== CELE_T20F5.6 (RING-type domain-containing protein) in Caenorhabditis elegans ==

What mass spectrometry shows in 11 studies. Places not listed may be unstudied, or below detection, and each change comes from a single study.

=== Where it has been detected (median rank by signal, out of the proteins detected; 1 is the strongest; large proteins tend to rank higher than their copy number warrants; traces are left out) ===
• embryo | rank 800 of 1900 (1 study)
• whole body | rank 2800 of 5100 (2 studies, 2100 to 3400)
• whole organism | rank 2900 of 5100 (3 studies, 1800 to 3500)
• whole animal | rank 3100 of 5500 (2 studies, 3000 to 3200)
• young adult | rank 3400 of 5400 (1 study)

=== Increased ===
• ufd-3 mutant vs wild type — whole Caenorhabditis elegans worms — 2.5× (n=3)
• 200 µg/mL silica nanoparticles vs water mock control — whole 4-day-old adult Caenorhabditis elegans EG1285 unc-47p::GFP GABAergic reporter worms — 1.9× (n=6)

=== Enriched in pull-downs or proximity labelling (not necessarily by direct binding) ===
• anti-Lys48-linked polyubiquitin IP vs anti-FLAG control IP — immunoprecipitates from wild-type Caenorhabditis elegans at day 5 of adulthood — quantified only in K48 polyUb IP (n=3)